## ZNF423 – Zinc finger protein 423, Homo sapiens

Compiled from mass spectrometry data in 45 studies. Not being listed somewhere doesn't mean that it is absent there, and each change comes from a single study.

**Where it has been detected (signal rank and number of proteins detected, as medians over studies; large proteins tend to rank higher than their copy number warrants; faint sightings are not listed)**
- embryonic stem cells; #1800 of 9300 (2 studies, 750 to 2900)
- stem cell-derived cerebral organoids; #1900 of 5600 (1 study)
- iPSC-derived neuronal cells; #2300 of 7600 (1 study)
- choroid plexus organoids; #2300 of 6300 (1 study)
- iPSC-derived astrocytes (Homo sapiens with JC polyomavirus); #2600 of 7600 (1 study)
- embryoid bodies; #2700 of 7200 (1 study)
- iPSC-derived cardiac cells; #2800 of 6800 (1 study)
- SEM cells; #3100 of 8100 (1 study)
- neural progenitor cells; #3300 of 7500 (2 studies, 1600 to 5000)
- foreskin fibroblasts; #4000 of 9000 (1 study)
- neural stem cells; #4000 of 8400 (2 studies, 3600 to 4400)
- cerebral organoids; #3500 of 6100 (1 study)
- SH-SY5Y cells; #4500 of 9000 (2 studies, 3900 to 5000)
- induced neurons; #4300 of 8100 (2 studies, 2200 to 6400)
- lentoid bodies; #4500 of 8700 (1 study)
- medulloblastoma; #4400 of 7700 (2 studies, 3700 to 5100)
- iPSC-derived neurons; #4200 of 6900 (3 studies, 3100 to 4300)
- iPSC-derived neural cells; #4600 of 8300 (1 study)
- induced pluripotent stem cells; #4500 of 7800 (10 studies, middle half 4000 to 5000)
- Merkel cell carcinoma xenograft tumor (Homo sapiens with Mus musculus); #5700 of 11000 (1 study)
- medulloblastoma tumor; #5100 of 8300 (1 study)
- ovarian tumor; #5600 of 8900 (1 study)
- lymphoma cell lines; #5800 of 9100 (1 study)
- D283 Med cells; #6100 of 9600 (1 study)

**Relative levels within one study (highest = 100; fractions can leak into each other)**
- embryoid bodies 100, induced pluripotent stem cells 56, foreskin fibroblasts 10
- embryoid bodies 100, embryonic stem cells 84, foreskin fibroblasts 53
- embryonic stem cells 100, embryoid bodies 59, foreskin fibroblasts 36
- COG-LL-402h cells 100, COG-LL-319h cells 75, MHH-CALL-4 cells 72, MOLT-13 cells 69, down to PEER cells 16
- induced pluripotent stem cells 100, iPSC-derived endothelial cells 27, HUVEC 20
- fractions of neural stem cells: nucleus 100, whole 32, cytosol 28

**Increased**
- prototypic OROV BeAn infection vs mock [brain organoids derived from human induced pluripotent stem cells]: 1.6× (n=3)
- embryoid bodies vs iPSCs [embryoid bodies differentiated from human hi12 iPSCs vs human hi12 induced pluripotent stem cells]: 1.8× (n=3)
- day 2 vs day 0 of neuronal differentiation [H9 human embryonic stem cells differentiating into induced neurons by NGN2 induction]: 1.5× (n=2)
- day 4 vs day 0 of neuronal differentiation [H9 human embryonic stem cells differentiating into induced neurons by NGN2 induction]: 2.4× (n=2)
- day 6 vs day 0 of neuronal differentiation [H9 human embryonic stem cells differentiating into induced neurons by NGN2 induction]: 2.1× (n=2)
- day 8 vs day 0 of neuronal differentiation [H9 human embryonic stem cells differentiating into induced neurons by NGN2 induction]: 1.7× (n=2)
- day 12 vs day 0 of neuronal differentiation [H9 human embryonic stem cells differentiating into induced neurons by NGN2 induction]: 1.7× (n=2)
- iPSC 201B7 vs parental dermal fibroblasts [human induced pluripotent stem cells 201B7 vs human dermal fibroblasts HDF1388 in culture]: quantified only in iPSC (n=3)
- day 15 of differentiation vs day 0, wild type [human LUHMES cells differentiated towards neurons in culture]: quantified only in WT day 15 (n=3)
- day 3 vs day 0 of neuronal induction, 2D culture [human ReNcell neural stem cells differentiated into neurons]: 1.4× (n=2)
- day 8 vs day 0 of neuronal induction, 2D culture [human ReNcell neural stem cells differentiated into neurons]: 1.3× (n=2)
- day 18 vs day 0 of neuronal induction, 3D culture [human ReNcell neural stem cells differentiated into neurons]: 1.6× (n=2)

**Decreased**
- cortical organoids (IDMA medium) vs undifferentiated iPSCs [10-week cortical organoids differentiated from human induced pluripotent stem cells vs human induced pluripotent stem cells (UCLiOO017-A-1 line)]: quantified only in iPSC (n=3)
- embryoid body differentiation vs undifferentiated stem cells [embryoid bodies differentiated from human HS980 embryonic stem cells vs human HS980 embryonic stem cells]: 1.7× (n=3)
- MLN4924 (2 µM, 24 h) vs DMSO [human HEK293T cells]: 2× (n=3)
- induced hepatocytes vs iPSCs, both control [induced hepatocytes differentiated from human iPSCs in culture vs human induced pluripotent stem cells]: quantified only in iPSC control (n=5)
- Ngn2-induced neurons (18 days) vs hiPSCs [human hiPSC-derived Ngn2-induced neurons vs human hiPSCs]: 2.4× (n=2)
- day 60 vs day 5 of maturation, cTnC D65A mutant [human iPSC-derived cardiomyocytes]: 9.9× (n=3)
- iPSC-derived endothelial cells (day 21) vs undifferentiated iPSCs [human iPSC-derived endothelial cells vs human induced pluripotent stem cells]: 3.6× (n=3)
- day 17 of differentiation vs day 0 [human induced pluripotent stem cells differentiated into keratinocytes in culture]: quantified only in Day 0 (n=5)
- day 1 vs day 0 of doxycycline-induced NGN3 differentiation [human NGN3-inducible iPSC-derived neurons (NGN3m line) differentiated in culture]: 1.6× (n=3)
- day 5 vs day 3 of doxycycline-induced NGN3 differentiation [human NGN3-inducible iPSC-derived neurons (NGN3m line) differentiated in culture]: 1.6× (n=3)
- day 120 vs day 40 in hSYN1::dTomato+ neurons [hSYN1::dTomato-positive cells FACS-sorted from telencephalic organoids grown from human H9 dual reporter stem cells]: 2× (n=3)
- ZNF217 knockout vs wild type [human RC-K8 lymphoma cell clones]: 1.5× (n=4)
- CTCF degradation by IAA (48 h) vs untreated [human SEM B-cell acute lymphoblastic leukemia cells carrying an auxin-inducible degron on CTCF]: 1.4× (n=3)
- day 60 vs day 40 [intact dorsal forebrain-enriched telencephalic organoids grown from human H9 embryonic stem cells]: 1.4× (n=3)

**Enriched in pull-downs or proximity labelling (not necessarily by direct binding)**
- MBD3-3xFLAG pull-down vs untagged control pull-down [anti-FLAG pull-downs from nuclear extract of human induced pluripotent stem cells]: 59× (n=3)
- anti-GATA4 pull-down from wild-type vs GATA4-knockout cells [anti-GATA4 pull-downs from nuclear extracts of human iPSC-derived cardiac progenitors]: quantified only in wild type (n=3)

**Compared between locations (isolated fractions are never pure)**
- foreskin fibroblasts vs H9 embryonic stem cells [Homo sapiens]: 1.6× lower (n=3)
- foreskin fibroblasts vs HS980 embryonic stem cells [Homo sapiens]: 2.8× lower (n=3)
- HUVECs vs iPSCs [Homo sapiens]: 5× lower (n=3)
- nucleus vs whole cell input [human neural stem cells]: 2.8× higher (n=4)
- nucleus vs cytosol [human neural stem cells]: 3.2× higher (n=4)

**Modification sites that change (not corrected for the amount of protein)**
- S1054 phosphorylation (Q2M1K9): 4 days vs 0 min of differentiation [human pluripotent stem cells differentiating into cerebral organoids]: 1.3× lower (n=4)
- S1160 phosphorylation (Q2M1K9): 10% serum (10 min) vs untreated [human cardiac myocytes (HCM) in culture]: 3.9× lower (n=4)
- S604 phosphorylation (Q2M1K9): 8 days vs 0 min of differentiation [human pluripotent stem cells differentiating into cerebral organoids]: 1.3× higher (n=4)
- T1159 phosphorylation (Q2M1K9): 4 days vs 0 min of differentiation [human pluripotent stem cells differentiating into cerebral organoids]: 2.2× lower (n=4)
- T1159 phosphorylation (Q2M1K9): 8 days vs 0 min of differentiation [human pluripotent stem cells differentiating into cerebral organoids]: 1.9× lower (n=4)